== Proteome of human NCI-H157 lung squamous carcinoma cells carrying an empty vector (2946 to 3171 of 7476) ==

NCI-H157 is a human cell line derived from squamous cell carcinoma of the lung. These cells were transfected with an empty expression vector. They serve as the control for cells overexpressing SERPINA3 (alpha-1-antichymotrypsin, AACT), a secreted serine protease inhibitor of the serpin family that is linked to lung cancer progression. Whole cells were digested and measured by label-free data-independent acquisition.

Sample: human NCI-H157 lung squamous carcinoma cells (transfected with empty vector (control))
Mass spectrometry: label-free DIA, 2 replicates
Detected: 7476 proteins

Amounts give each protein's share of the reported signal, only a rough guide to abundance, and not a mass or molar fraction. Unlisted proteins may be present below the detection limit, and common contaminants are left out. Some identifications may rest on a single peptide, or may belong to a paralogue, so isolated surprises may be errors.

2946. ATP6V0A1, V-type proton ATPase 116 kDa subunit a 1	33 ppm
2947. BABAM2, BRISC and BRCA1-A complex member 2	33 ppm
2948. NOP9, Nucleolar protein 9	33 ppm
2949. RPRD2, Regulation of nuclear pre-mRNA domain-containing protein 2	33 ppm
2950. EFL1, Elongation factor-like GTPase 1	33 ppm
2951. LEMD2, LEM domain-containing protein 2	33 ppm
2952. H2AC20, Histone H2A type 2-C	33 ppm
2953. CENPV, Centromere protein V	33 ppm
2954. VAMP7, Vesicle-associated membrane protein 7	33 ppm
2955. MAP2K3, Dual specificity mitogen-activated protein kinase kinase 3	33 ppm
2956. SLC39A14, Metal cation symporter ZIP14	33 ppm
2957. PTS, 6-pyruvoyl tetrahydrobiopterin synthase	33 ppm
2958. MIX23, Protein MIX23	33 ppm
2959. SLX9, Ribosome biogenesis protein SLX9 homolog	33 ppm
2960. PAPOLA, Poly(A) polymerase alpha	33 ppm
2961. CTSL, Procathepsin L	33 ppm
2962. SELENOK, Selenoprotein K	33 ppm
2963. PSME4, Proteasome activator complex subunit 4	33 ppm
2964. CDCA5, Sororin	33 ppm
2965. TMEM209, Transmembrane protein 209	33 ppm
2966. INCENP, Inner centromere protein	33 ppm
2967. KLHL35, Kelch-like protein 35	33 ppm
2968. LYAR, Cell growth-regulating nucleolar protein	33 ppm
2969. ALG8, Dolichyl pyrophosphate Glc1Man9GlcNAc2 alpha-1,3-glucosyltransferase	33 ppm
2970. DNAJB6, DnaJ homolog subfamily B member 6	33 ppm
2971. NOC4L, Nucleolar complex protein 4 homolog	33 ppm
2972. RACGAP1, Rac GTPase-activating protein 1	33 ppm
2973. MAVS, Mitochondrial antiviral-signaling protein	33 ppm
2974. ITPRIP, Inositol 1,4,5-trisphosphate receptor-interacting protein	33 ppm
2975. MIA2, Melanoma inhibitory activity protein 2	33 ppm
2976. TFCP2, Alpha-globin transcription factor CP2	33 ppm
2977. CNOT7, CCR4-NOT transcription complex subunit 7	33 ppm
2978. STX4, Syntaxin-4	33 ppm
2979. ZMAT2, Zinc finger matrin-type protein 2	33 ppm
2980. SMAD4, Mothers against decapentaplegic homolog 4	33 ppm
2981. ARHGEF7, Rho guanine nucleotide exchange factor 7	33 ppm
2982. RCOR1, REST corepressor 1	32 ppm
2983. WASL, Actin nucleation-promoting factor WASL	32 ppm
2984. CNPY3, Protein canopy homolog 3	32 ppm
2985. STAMBP, STAM-binding protein	32 ppm
2986. MAGEA1, Melanoma-associated antigen 1	32 ppm
2987. TUBGCP4, Gamma-tubulin complex component 4	32 ppm
2988. OGDHL, 2-oxoglutarate dehydrogenase-like, mitochondrial	32 ppm
2989. MLF2, Myeloid leukemia factor 2	32 ppm
2990. ISCA1, Iron-sulfur cluster assembly 1 homolog, mitochondrial	32 ppm
2991. ERCC6, DNA excision repair protein ERCC-6	32 ppm
2992. NAA35, N-alpha-acetyltransferase 35, NatC auxiliary subunit	32 ppm
2993. AARSD1, Alanyl-tRNA editing protein Aarsd1	32 ppm
2994. PCBD2, Pterin-4-alpha-carbinolamine dehydratase 2	32 ppm
2995. TMX3, Protein disulfide-isomerase TMX3	32 ppm
2996. SAC3D1, SAC3 domain-containing protein 1	32 ppm
2997. PARP4, Protein mono-ADP-ribosyltransferase PARP4	32 ppm
2998. RAPH1, Ras-associated and pleckstrin homology domains-containing protein 1	32 ppm
2999. ZFYVE19, Abscission/NoCut checkpoint regulator	32 ppm
3000. VPS36, Vacuolar protein-sorting-associated protein 36	32 ppm
3001. KIDINS220, Kinase D-interacting substrate of 220 kDa	32 ppm
3002. CDK7, Cyclin-dependent kinase 7	32 ppm
3003. POLR2M, DNA-directed RNA polymerase II subunit GRINL1A, isoforms 4/5	32 ppm
3004. ERC1, ELKS/Rab6-interacting/CAST family member 1	32 ppm
3005. NEMF, Ribosome quality control complex subunit NEMF	32 ppm
3006. SETD3, Actin-histidine N-methyltransferase	32 ppm
3007. MAPRE2, Microtubule-associated protein RP/EB family member 2	32 ppm
3008. CC2D1A, Coiled-coil and C2 domain-containing protein 1A	32 ppm
3009. TEX10, Testis-expressed protein 10	32 ppm
3010. GPR89A, Golgi pH regulator A	32 ppm
3011. ADGRG6, Adhesion G-protein coupled receptor G6	32 ppm
3012. POLR2E, DNA-directed RNA polymerases I, II, and III subunit RPABC1	32 ppm
3013. EEFSEC, Selenocysteine-specific elongation factor	32 ppm
3014. USP11, Ubiquitin carboxyl-terminal hydrolase 11	32 ppm
3015. ASF1B, Histone chaperone ASF1B	32 ppm
3016. RPP25, Ribonuclease P protein subunit p25	32 ppm
3017. MMP14, Matrix metalloproteinase-14	32 ppm
3018. PPP2R5C, Serine/threonine-protein phosphatase 2A 56 kDa regulatory subunit gamma isoform	32 ppm
3019. POLD3, DNA polymerase delta subunit 3	32 ppm
3020. ATG2A, Autophagy-related protein 2 homolog A	31 ppm
3021. TLE3, Transducin-like enhancer protein 3	31 ppm
3022. ARFGAP2, ADP-ribosylation factor GTPase-activating protein 2	31 ppm
3023. EGLN1, Egl nine homolog 1	31 ppm
3024. SH2D4A, SH2 domain-containing protein 4A	31 ppm
3025. TUBB2A, Tubulin beta-2A chain	31 ppm
3026. LIFR, Leukemia inhibitory factor receptor	31 ppm
3027. MICU1, Calcium uptake protein 1, mitochondrial	31 ppm
3028. SDCBP, Syntenin-1	31 ppm
3029. AHCTF1, Protein ELYS	31 ppm
3030. ATP6V1H, V-type proton ATPase subunit H	31 ppm
3031. RWDD4, RWD domain-containing protein 4	31 ppm
3032. CENPF, Centromere protein F	31 ppm
3033. STX18, Syntaxin-18	31 ppm
3034. TUBGCP2, Gamma-tubulin complex component 2	31 ppm
3035. NUP58, Nucleoporin p58/p45	31 ppm
3036. CHMP3, Charged multivesicular body protein 3	31 ppm
3037. NOL6, Nucleolar protein 6	31 ppm
3038. HIGD2A, HIG1 domain family member 2A, mitochondrial	31 ppm
3039. RTF2, Replication termination factor 2	31 ppm
3040. PLPBP, Pyridoxal phosphate homeostasis protein	31 ppm
3041. IGF2R, Cation-independent mannose-6-phosphate receptor	31 ppm
3042. VPS45, Vacuolar protein sorting-associated protein 45	31 ppm
3043. SLC12A4, Solute carrier family 12 member 4	31 ppm
3044. RRAGC, Ras-related GTP-binding protein C	31 ppm
3045. ALDH5A1, Succinate-semialdehyde dehydrogenase, mitochondrial	31 ppm
3046. OSBPL10, Oxysterol-binding protein-related protein 10	31 ppm
3047. OPLAH, 5-oxoprolinase	31 ppm
3048. CAV1, Caveolin-1	31 ppm
3049. DNAJC16, DnaJ homolog subfamily C member 16	31 ppm
3050. GOLGB1, Golgin subfamily B member 1	31 ppm
3051. LCMT1, Leucine carboxyl methyltransferase 1	31 ppm
3052. EIF2B4, Translation initiation factor eIF2B subunit delta	31 ppm
3053. CHD1L, Chromodomain-helicase-DNA-binding protein 1-like	31 ppm
3054. NAA25, N-alpha-acetyltransferase 25, NatB auxiliary subunit	31 ppm
3055. PCK2, Phosphoenolpyruvate carboxykinase [GTP], mitochondrial	31 ppm
3056. ABCC1, Multidrug resistance-associated protein 1	31 ppm
3057. POGLUT2, Protein O-glucosyltransferase 2	31 ppm
3058. TXNL4A, Thioredoxin-like protein 4A	31 ppm
3059. IFIT5, Interferon-induced protein with tetratricopeptide repeats 5	31 ppm
3060. VKORC1L1, Vitamin K epoxide reductase complex subunit 1-like protein 1	31 ppm
3061. THOC6, THO complex subunit 6	31 ppm
3062. RAF1, RAF proto-oncogene serine/threonine-protein kinase	31 ppm
3063. NT5DC2, 5'-nucleotidase domain-containing protein 2	31 ppm
3064. CPOX, Oxygen-dependent coproporphyrinogen-III oxidase, mitochondrial	31 ppm
3065. PDHX, Pyruvate dehydrogenase protein X component, mitochondrial	31 ppm
3066. ETHE1, Persulfide dioxygenase ETHE1, mitochondrial	31 ppm
3067. ACOT8, Acyl-coenzyme A thioesterase 8	31 ppm
3068. KDM1A, Lysine-specific histone demethylase 1A	31 ppm
3069. SREK1, Splicing regulatory glutamine/lysine-rich protein 1	31 ppm
3070. ATG101, Autophagy-related protein 101	31 ppm
3071. ISY1, Pre-mRNA-splicing factor ISY1 homolog	31 ppm
3072. NECAP1, Adaptin ear-binding coat-associated protein 1	31 ppm
3073. LSM14B, Protein LSM14 homolog B	31 ppm
3074. GPR107, Protein GPR107	31 ppm
3075. SLC12A2, Solute carrier family 12 member 2	31 ppm
3076. C9orf78, Splicing factor C9orf78	31 ppm
3077. APP, Amyloid-beta precursor protein	31 ppm
3078. PRMT7, Protein arginine N-methyltransferase 7	31 ppm
3079. TBCD, Tubulin-specific chaperone D	31 ppm
3080. NSUN4, 5-cytosine rRNA methyltransferase NSUN4	31 ppm
3081. QPCTL, Glutaminyl-peptide cyclotransferase-like protein	31 ppm
3082. KDELR3, ER lumen protein-retaining receptor 3	30 ppm
3083. PLCD3, 1-phosphatidylinositol 4,5-bisphosphate phosphodiesterase delta-3	30 ppm
3084. TIMM8B, Mitochondrial import inner membrane translocase subunit Tim8 B	30 ppm
3085. LARP4B, La-related protein 4B	30 ppm
3086. MGME1, Mitochondrial genome maintenance exonuclease 1	30 ppm
3087. KDSR, 3-ketodihydrosphingosine reductase	30 ppm
3088. TSR3, 18S rRNA aminocarboxypropyltransferase	30 ppm
3089. UTP18, U3 small nucleolar RNA-associated protein 18 homolog	30 ppm
3090. LRRC57, Leucine-rich repeat-containing protein 57	30 ppm
3091. UTP25, U3 small nucleolar RNA-associated protein 25 homolog	30 ppm
3092. POLR2G, DNA-directed RNA polymerase II subunit RPB7	30 ppm
3093. TXNDC9, Thioredoxin domain-containing protein 9	30 ppm
3094. AGMAT, Guanidino acid hydrolase, mitochondrial	30 ppm
3095. ISG20, Interferon-stimulated gene 20 kDa protein	30 ppm
3096. SCAF11, Protein SCAF11	30 ppm
3097. HSPA13, Heat shock 70 kDa protein 13	30 ppm
3098. PPP1R10, Serine/threonine-protein phosphatase 1 regulatory subunit 10	30 ppm
3099. PDE3A, cGMP-inhibited 3',5'-cyclic phosphodiesterase 3A	30 ppm
3100. FN3KRP, Ketosamine-3-kinase	30 ppm
3101. TRIM41, E3 ubiquitin-protein ligase TRIM41	30 ppm
3102. NT5C2, Cytosolic purine 5'-nucleotidase	30 ppm
3103. ITSN1, Intersectin-1	30 ppm
3104. UTP6, U3 small nucleolar RNA-associated protein 6 homolog	30 ppm
3105. ATG7, Ubiquitin-like modifier-activating enzyme ATG7	30 ppm
3106. SCYL2, SCY1-like protein 2	30 ppm
3107. ZC3HC1, Zinc finger C3HC-type protein 1	30 ppm
3108. ARPIN, Arpin	30 ppm
3109. RAP2B, Ras-related protein Rap-2b	30 ppm
3110. ZNF638, Zinc finger protein 638	30 ppm
3111. DDA1, DET1- and DDB1-associated protein 1	30 ppm
3112. AKAP1, A-kinase anchor protein 1, mitochondrial	30 ppm
3113. BMI1, Polycomb complex protein BMI-1	30 ppm
3114. RETREG3, Reticulophagy regulator 3	30 ppm
3115. FERMT1, Fermitin family homolog 1	30 ppm
3116. SYNJ2BP, Synaptojanin-2-binding protein	30 ppm
3117. PPM1B, Protein phosphatase 1B	30 ppm
3118. FAR1, Fatty acyl-CoA reductase 1	30 ppm
3119. LRSAM1, E3 ubiquitin-protein ligase LRSAM1	30 ppm
3120. BORCS6, BLOC-1-related complex subunit 6	30 ppm
3121. VRK1, Serine/threonine-protein kinase VRK1	30 ppm
3122. LMAN2L, VIP36-like protein	30 ppm
3123. NFKB1, Nuclear factor NF-kappa-B p105 subunit	30 ppm
3124. BACE2, Beta-secretase 2	30 ppm
3125. WASHC2A, WASH complex subunit 2A	30 ppm
3126. STXBP2, Syntaxin-binding protein 2	30 ppm
3127. ANKFY1, Rabankyrin-5	30 ppm
3128. NDUFAF7, Protein arginine methyltransferase NDUFAF7, mitochondrial	30 ppm
3129. CAPZA2, F-actin-capping protein subunit alpha-2	30 ppm
3130. SUGP2, SURP and G-patch domain-containing protein 2	30 ppm
3131. RPF2, Ribosome production factor 2 homolog	30 ppm
3132. COMMD10, COMM domain-containing protein 10	30 ppm
3133. ZFYVE16, Zinc finger FYVE domain-containing protein 16	30 ppm
3134. SCO2, Protein SCO2 homolog, mitochondrial	30 ppm
3135. MAK16, Protein MAK16 homolog	30 ppm
3136. PRKCD, Protein kinase C delta type	30 ppm
3137. ASH2L, Set1/Ash2 histone methyltransferase complex subunit ASH2	30 ppm
3138. QTRT1, Queuine tRNA-ribosyltransferase catalytic subunit 1	30 ppm
3139. ZBTB21, Zinc finger and BTB domain-containing protein 21	30 ppm
3140. PPIF, Peptidyl-prolyl cis-trans isomerase F, mitochondrial	30 ppm
3141. DHX38, Pre-mRNA-splicing factor ATP-dependent RNA helicase PRP16	29 ppm
3142. PPP4R1, Serine/threonine-protein phosphatase 4 regulatory subunit 1	29 ppm
3143. MT-ND1, NADH-ubiquinone oxidoreductase chain 1	29 ppm
3144. EXOC7, Exocyst complex component 7	29 ppm
3145. BABAM1, BRISC and BRCA1-A complex member 1	29 ppm
3146. UQCC1, Ubiquinol-cytochrome c reductase complex assembly factor 1	29 ppm
3147. COMMD9, COMM domain-containing protein 9	29 ppm
3148. ARRDC1, Arrestin domain-containing protein 1	29 ppm
3149. LAMC1, Laminin subunit gamma-1	29 ppm
3150. KDM3B, Lysine-specific demethylase 3B	29 ppm
3151. WASHC4, WASH complex subunit 4	29 ppm
3152. NDUFA8, NADH dehydrogenase [ubiquinone] 1 alpha subcomplex subunit 8	29 ppm
3153. RAD1, Cell cycle checkpoint protein RAD1	29 ppm
3154. CEP131, Centrosomal protein of 131 kDa	29 ppm
3155. RRAS, Ras-related protein R-Ras	29 ppm
3156. GTF3C3, General transcription factor 3C polypeptide 3	29 ppm
3157. NUDT4B, Diphosphoinositol polyphosphate phosphohydrolase NUDT4B	29 ppm
3158. ERI3, ERI1 exoribonuclease 3	29 ppm
3159. TBCC, Tubulin-specific chaperone C	29 ppm
3160. SRP19, Signal recognition particle 19 kDa protein	29 ppm
3161. SDHD, Succinate dehydrogenase [ubiquinone] cytochrome b small subunit, mitochondrial	29 ppm
3162. UBE2C, Ubiquitin-conjugating enzyme E2 C	29 ppm
3163. SPAG5, Sperm-associated antigen 5	29 ppm
3164. GOLGA3, Golgin subfamily A member 3	29 ppm
3165. SMIM11, Small integral membrane protein 11	29 ppm
3166. STX5, Syntaxin-5	29 ppm
3167. HS2ST1, Heparan sulfate 2-O-sulfotransferase 1	29 ppm
3168. ZNF346, Zinc finger protein 346	29 ppm
3169. GPN3, GPN-loop GTPase 3	29 ppm
3170. AFAP1, Actin filament-associated protein 1	29 ppm
3171. CASP1, Caspase-1	29 ppm